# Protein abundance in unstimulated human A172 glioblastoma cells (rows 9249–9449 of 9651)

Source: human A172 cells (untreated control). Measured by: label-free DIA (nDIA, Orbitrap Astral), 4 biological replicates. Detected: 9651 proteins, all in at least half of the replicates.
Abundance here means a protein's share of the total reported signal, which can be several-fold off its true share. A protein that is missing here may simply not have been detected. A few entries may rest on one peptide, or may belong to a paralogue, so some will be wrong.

| Symbol | Description | Amount (ppm) | Detected in |
| --- | --- | --- | --- |
| PWWP2B | PWWP domain-containing protein 2B | 1.4 | 4/4 |
| SCN5A | Sodium channel protein type 5 subunit alpha | 1.4 | 3/4 |
| TPK1 | Thiamine pyrophosphokinase 1 | 1.4 | 4/4 |
| DUSP16 | Dual specificity protein phosphatase 16 | 1.4 | 3/4 |
| MKNK2 | MAP kinase-interacting serine/threonine-protein kinase 2 | 1.4 | 4/4 |
| C16orf87 | UPF0547 protein C16orf87 | 1.4 | 4/4 |
| SPRTN | DNA-dependent metalloprotease SPRTN | 1.4 | 4/4 |
| CALCRL | Calcitonin gene-related peptide type 1 receptor | 1.4 | 4/4 |
| ZNF335 | Zinc finger protein 335 | 1.4 | 3/4 |
| MYO18B | Unconventional myosin-XVIIIb | 1.4 | 4/4 |
| ADGRL1 | Adhesion G protein-coupled receptor L1 | 1.4 | 4/4 |
| POC1B | POC1 centriolar protein homolog B | 1.4 | 4/4 |
| TXLNB | Beta-taxilin | 1.4 | 2/4 |
| SDHAF1 | Succinate dehydrogenase assembly factor 1, mitochondrial | 1.4 | 4/4 |
| RYBP | RING1 and YY1-binding protein | 1.4 | 4/4 |
| HECTD2 | Probable E3 ubiquitin-protein ligase HECTD2 | 1.4 | 4/4 |
| SLC8B1 | Mitochondrial sodium/calcium exchanger protein | 1.4 | 4/4 |
| IL27RA | Interleukin-27 receptor subunit alpha | 1.4 | 4/4 |
| BCDIN3D | RNA 5'-monophosphate methyltransferase | 1.4 | 4/4 |
| BCL2 | Apoptosis regulator Bcl-2 | 1.4 | 4/4 |
| TFDP2 | Transcription factor Dp-2 | 1.4 | 4/4 |
| BTN3A2 | Butyrophilin subfamily 3 member A2 | 1.4 | 4/4 |
| COP1 | E3 ubiquitin-protein ligase COP1 | 1.4 | 4/4 |
| RNPEPL1 | Aminopeptidase RNPEPL1 | 1.4 | 4/4 |
| NPHP4 | Nephrocystin-4 | 1.4 | 4/4 |
| GMFG | Glia maturation factor gamma | 1.4 | 3/4 |
| SESN3 | Sestrin-3 | 1.4 | 3/4 |
| ZNF273 | Zinc finger protein 273 | 1.4 | 4/4 |
| NRIP3 | Nuclear receptor-interacting protein 3 | 1.4 | 4/4 |
| ZMAT3 | Zinc finger matrin-type protein 3 | 1.4 | 4/4 |
| ODC1 | Ornithine decarboxylase | 1.4 | 4/4 |
| BRF2 | Transcription factor IIIB 50 kDa subunit | 1.4 | 4/4 |
| ZFP62 | Zinc finger protein 62 homolog | 1.4 | 4/4 |
| STXBP5L | Syntaxin-binding protein 5-like | 1.4 | 4/4 |
| MPND | MPN domain-containing protein | 1.4 | 3/4 |
| RPGRIP1L | Protein fantom | 1.3 | 4/4 |
| INO80B | INO80 complex subunit B | 1.3 | 4/4 |
| RHOQ | Rho-related GTP-binding protein RhoQ | 1.3 | 4/4 |
| EID2 | EP300-interacting inhibitor of differentiation 2 | 1.3 | 4/4 |
| UBXN2A | UBX domain-containing protein 2A | 1.3 | 4/4 |
| FANCC | Fanconi anemia group C protein | 1.3 | 4/4 |
| HBP1 | HMG box-containing protein 1 | 1.3 | 4/4 |
| MALL | MAL-like protein | 1.3 | 4/4 |
| CCNL2 | Cyclin-L2 | 1.3 | 4/4 |
| BBS10 | BBSome complex assembly protein BBS10 | 1.3 | 4/4 |
| CHRM3 | Muscarinic acetylcholine receptor M3 | 1.3 | 4/4 |
| TXLNGY | Putative gamma-taxilin 2 | 1.3 | 3/4 |
| KLHL30 | Kelch-like protein 30 | 1.3 | 4/4 |
| ZNF12 | Zinc finger protein 12 | 1.3 | 4/4 |
| COX10 | Protoheme IX farnesyltransferase, mitochondrial | 1.3 | 4/4 |
| PCDHA12 | Protocadherin alpha-12 | 1.3 | 4/4 |
| TBC1D8 | TBC1 domain family member 8 | 1.3 | 2/4 |
| TEX13C | Testis-expressed protein 13C | 1.3 | 4/4 |
| C1orf74 | UPF0739 protein C1orf74 | 1.3 | 4/4 |
| HEXIM2 | Protein HEXIM2 | 1.3 | 4/4 |
| GLRX2 | Glutaredoxin-2, mitochondrial | 1.3 | 4/4 |
| FKBP1B | Peptidyl-prolyl cis-trans isomerase FKBP1B | 1.3 | 4/4 |
| ZFPM1 | Zinc finger protein ZFPM1 | 1.3 | 4/4 |
| TMEM163 | Transmembrane protein 163 | 1.3 | 4/4 |
| ZNF776 | Zinc finger protein 776 | 1.3 | 4/4 |
| ZNF516 | Zinc finger protein 516 | 1.3 | 4/4 |
| TRIM68 | E3 ubiquitin-protein ligase TRIM68 | 1.3 | 4/4 |
| TBC1D19 | TBC1 domain family member 19 | 1.3 | 4/4 |
| MPHOSPH9 | M-phase phosphoprotein 9 | 1.3 | 4/4 |
| MBOAT1 | Membrane-bound glycerophospholipid O-acyltransferase 1 | 1.3 | 4/4 |
| TMEM131L | Transmembrane protein 131-like | 1.3 | 4/4 |
| RFNG | Beta-1,3-N-acetylglucosaminyltransferase radical fringe | 1.3 | 4/4 |
| ZNF823 | Zinc finger protein 823 | 1.3 | 3/4 |
| ZNF573 | Zinc finger protein 573 | 1.3 | 3/4 |
| ZNF555 | Zinc finger protein 555 | 1.3 | 4/4 |
| TMEM184B | Transmembrane protein 184B | 1.3 | 4/4 |
| ZNF184 | Zinc finger protein 184 | 1.3 | 4/4 |
| LRP1B | Low-density lipoprotein receptor-related protein 1B | 1.3 | 4/4 |
| REEP1 | Receptor expression-enhancing protein 1 | 1.3 | 4/4 |
| FANCM | Fanconi anemia group M protein | 1.3 | 4/4 |
| CCDC61 | Centrosomal protein CCDC61 | 1.3 | 4/4 |
| METTL22 | Methyltransferase-like protein 22 | 1.3 | 4/4 |
| ATCAY | Caytaxin | 1.2 | 3/4 |
| SLC25A39 | Mitochondrial glutathione transporter SLC25A39 | 1.2 | 4/4 |
| CYP27C1 | Cytochrome P450 27C1 | 1.2 | 4/4 |
| PARP3 | Protein mono-ADP-ribosyltransferase PARP3 | 1.2 | 4/4 |
| ALKBH1 | Nucleic acid dioxygenase ALKBH1 | 1.2 | 4/4 |
| DIPK1B | Divergent protein kinase domain 1B | 1.2 | 4/4 |
| BAHD1 | Bromo adjacent homology domain-containing 1 protein | 1.2 | 4/4 |
| ZNF770 | Zinc finger protein 770 | 1.2 | 4/4 |
| DNMT3B | DNA (cytosine-5)-methyltransferase 3B | 1.2 | 3/4 |
| NKX2-2 | Homeobox protein Nkx-2.2 | 1.2 | 3/4 |
| P2RX7 | P2X purinoceptor 7 | 1.2 | 4/4 |
| BOC | Brother of CDO | 1.2 | 2/4 |
| SPIN4 | Spindlin-4 | 1.2 | 4/4 |
| ERCC6L2 | DNA excision repair protein ERCC-6-like 2 | 1.2 | 4/4 |
| LRFN4 | Leucine-rich repeat and fibronectin type-III domain-containing protein 4 | 1.2 | 4/4 |
| ZNF337 | Zinc finger protein 337 | 1.2 | 3/4 |
| RHOBTB1 | Rho-related BTB domain-containing protein 1 | 1.2 | 4/4 |
| ZNF264 | Zinc finger protein 264 | 1.2 | 4/4 |
| PCDHB7 | Protocadherin beta-7 | 1.2 | 4/4 |
| CHST7 | Carbohydrate sulfotransferase 7 | 1.2 | 4/4 |
| N4BP3 | NEDD4-binding protein 3 | 1.2 | 4/4 |
| ZNF7 | Zinc finger protein 7 | 1.2 | 4/4 |
| FGF12 | Fibroblast growth factor 12 | 1.2 | 4/4 |
| NECAB2 | N-terminal EF-hand calcium-binding protein 2 | 1.2 | 4/4 |
| CCDC149 | Coiled-coil domain-containing protein 149 | 1.2 | 4/4 |
| NR3C2 | Mineralocorticoid receptor | 1.2 | 3/4 |
| RBMXL2 | RNA-binding motif protein, X-linked-like-2 | 1.2 | 4/4 |
| ACOT2 | Acyl-coenzyme A thioesterase 2, mitochondrial | 1.2 | 2/4 |
| DEPDC1B | DEP domain-containing protein 1B | 1.2 | 4/4 |
| CLIP4 | CAP-Gly domain-containing linker protein 4 | 1.2 | 4/4 |
| ZSWIM6 | Zinc finger SWIM domain-containing protein 6 | 1.1 | 4/4 |
| PLK4 | Serine/threonine-protein kinase PLK4 | 1.1 | 4/4 |
| INTU | Protein inturned | 1.1 | 3/4 |
| R3HDM4 | R3H domain-containing protein 4 | 1.1 | 4/4 |
| ERN1 | Serine/threonine-protein kinase/endoribonuclease IRE1 | 1.1 | 3/4 |
| LYPD1 | Ly6/PLAUR domain-containing protein 1 | 1.1 | 4/4 |
| IMMP1L | Mitochondrial inner membrane protease subunit 1 | 1.1 | 4/4 |
| FAM131B | Protein FAM131B | 1.1 | 4/4 |
| ZNF783 | Zinc finger protein 783 | 1.1 | 3/4 |
| MNX1 | Motor neuron and pancreas homeobox protein 1 | 1.1 | 4/4 |
| YBX2 | Y-box-binding protein 2 | 1.1 | 4/4 |
| FXYD5 | FXYD domain-containing ion transport regulator 5 | 1.1 | 4/4 |
| RWDD2A | RWD domain-containing protein 2A | 1.1 | 4/4 |
| AREL1 | Apoptosis-resistant E3 ubiquitin protein ligase 1 | 1.1 | 4/4 |
| ZSCAN31 | Zinc finger and SCAN domain-containing protein 31 | 1.1 | 4/4 |
| ASPHD1 | Aspartate beta-hydroxylase domain-containing protein 1 | 1.1 | 4/4 |
| SLFN12 | Ribonuclease SLFN12 | 1.1 | 4/4 |
| BHLHE41 | Class E basic helix-loop-helix protein 41 | 1.1 | 4/4 |
| STK36 | Serine/threonine-protein kinase 36 | 1.1 | 4/4 |
| RTKN2 | Rhotekin-2 | 1.1 | 4/4 |
| CASP8AP2 | CASP8-associated protein 2 | 1.1 | 3/4 |
| ORAI3 | Protein orai-3 | 1.1 | 4/4 |
| BFAR | Bifunctional apoptosis regulator | 1.1 | 4/4 |
| CILK1 | Serine/threonine-protein kinase ICK | 1.1 | 2/4 |
| CAMKMT | Calmodulin-lysine N-methyltransferase | 1.1 | 4/4 |
| ARL4D | ADP-ribosylation factor-like protein 4D | 1.1 | 3/4 |
| IL7 | Interleukin-7 | 1.1 | 3/4 |
| PLCXD1 | PI-PLC X domain-containing protein 1 | 1.1 | 4/4 |
| PLEKHA4 | Pleckstrin homology domain-containing family A member 4 | 1.1 | 4/4 |
| KDM4F | Probable lysine-specific demethylase 4F | 1.1 | 4/4 |
| ZBTB3 | Zinc finger and BTB domain-containing protein 3 | 1.1 | 3/4 |
| H2BK1 | Histone H2B type 2-K1 | 1.1 | 4/4 |
| ZNF317 | Zinc finger protein 317 | 1.1 | 4/4 |
| ATG4D | Cysteine protease ATG4D | 1 | 4/4 |
| ZFP64 | Zinc finger protein 64 | 1 | 4/4 |
| ZNF276 | Zinc finger protein 276 | 1 | 4/4 |
| HPSE | Heparanase | 1 | 4/4 |
| SAMD11 | Sterile alpha motif domain-containing protein 11 | 1 | 4/4 |
| VNN2 | Pantetheine hydrolase VNN2 | 1 | 3/4 |
| PPP1R15B | Protein phosphatase 1 regulatory subunit 15B | 1 | 4/4 |
| GTF3C6 | General transcription factor 3C polypeptide 6 | 1 | 4/4 |
| INO80D | INO80 complex subunit D | 1 | 4/4 |
| E2F8 | Transcription factor E2F8 | 1 | 4/4 |
| MAP3K9 | Mitogen-activated protein kinase kinase kinase 9 | 1 | 3/4 |
| COL14A1 | Collagen alpha-1(XIV) chain | 1 | 3/4 |
| FAM185A | Protein FAM185A | 1 | 4/4 |
| ZNF814 | Zinc finger protein 814 | 1 | 4/4 |
| SLC25A14 | Brain mitochondrial carrier protein 1 | 1 | 3/4 |
| CCDC34 | Coiled-coil domain-containing protein 34 | 1 | 4/4 |
| RGL1 | Ral guanine nucleotide dissociation stimulator-like 1 | 0.99 | 4/4 |
| F2R | Proteinase-activated receptor 1 | 0.99 | 4/4 |
| RBAK | RB-associated KRAB zinc finger protein | 0.99 | 4/4 |
| KIF24 | Kinesin-like protein KIF24 | 0.99 | 4/4 |
| TAF11 | Transcription initiation factor TFIID subunit 11 | 0.98 | 4/4 |
| PHTF2 | Protein PHTF2 | 0.98 | 4/4 |
| PTPN18 | Tyrosine-protein phosphatase non-receptor type 18 | 0.97 | 4/4 |
| GPR161 | G-protein coupled receptor 161 | 0.97 | 4/4 |
| IGFBP2 | Insulin-like growth factor-binding protein 2 | 0.97 | 2/4 |
| IL17RC | Interleukin-17 receptor C | 0.97 | 3/4 |
| ZIC3 | Zinc finger protein ZIC 3 | 0.97 | 4/4 |
| PTPDC1 | Protein tyrosine phosphatase domain-containing protein 1 | 0.96 | 4/4 |
| LRIG2 | Leucine-rich repeats and immunoglobulin-like domains protein 2 | 0.96 | 4/4 |
| MECOM | Histone-lysine N-methyltransferase MECOM | 0.96 | 4/4 |
| RPGR | X-linked retinitis pigmentosa GTPase regulator | 0.95 | 2/4 |
| MFSD12 | Major facilitator superfamily domain-containing protein 12 | 0.95 | 4/4 |
| EPHB6 | Ephrin type-B receptor 6 | 0.95 | 3/4 |
| NKX2-5 | Homeobox protein Nkx-2.5 | 0.94 | 4/4 |
| RNFT1 | E3 ubiquitin-protein ligase RNFT1 | 0.93 | 4/4 |
| USB1 | U6 snRNA phosphodiesterase 1 | 0.93 | 2/4 |
| TMCO6 | Transmembrane and coiled-coil domain-containing protein 6 | 0.93 | 4/4 |
| ZFX | Zinc finger X-chromosomal protein | 0.92 | 4/4 |
| RNF4 | E3 ubiquitin-protein ligase RNF4 | 0.92 | 4/4 |
| SYNGAP1 | Ras/Rap GTPase-activating protein SynGAP | 0.91 | 3/4 |
| PRR7 | Proline-rich protein 7 | 0.9 | 4/4 |
| SOX11 | Transcription factor SOX-11 | 0.9 | 4/4 |
| AJM1 | Apical junction component 1 homolog | 0.9 | 4/4 |
| MAP3K21 | Mitogen-activated protein kinase kinase kinase 21 | 0.9 | 2/4 |
| MTLN | Mitoregulin | 0.9 | 3/4 |
| ENC1 | Ectoderm-neural cortex protein 1 | 0.89 | 4/4 |
| TEAD4 | Transcriptional enhancer factor TEF-3 | 0.88 | 4/4 |
| NIPA2 | Magnesium transporter NIPA2 | 0.88 | 4/4 |
| CPE | Carboxypeptidase E | 0.88 | 4/4 |
| TTC39A | Tetratricopeptide repeat protein 39A | 0.87 | 4/4 |
| ZNF594 | Zinc finger protein 594 | 0.87 | 3/4 |
| ZNF286A | Zinc finger protein 286A | 0.87 | 4/4 |
| MAMLD1 | Mastermind-like domain-containing protein 1 | 0.87 | 4/4 |
| ZNF274 | Neurotrophin receptor-interacting factor homolog | 0.86 | 4/4 |
| MAST1 | Microtubule-associated serine/threonine-protein kinase 1 | 0.86 | 3/4 |
| IFFO2 | Intermediate filament family orphan 2 | 0.86 | 4/4 |
| AGT | Angiotensinogen | 0.86 | 4/4 |
| PGBD2 | PiggyBac transposable element-derived protein 2 | 0.85 | 4/4 |
| SLC25A42 | Mitochondrial coenzyme A transporter SLC25A42 | 0.85 | 4/4 |
| TBC1D32 | Protein broad-minded | 0.85 | 4/4 |
| CTC1 | CST complex subunit CTC1 | 0.85 | 4/4 |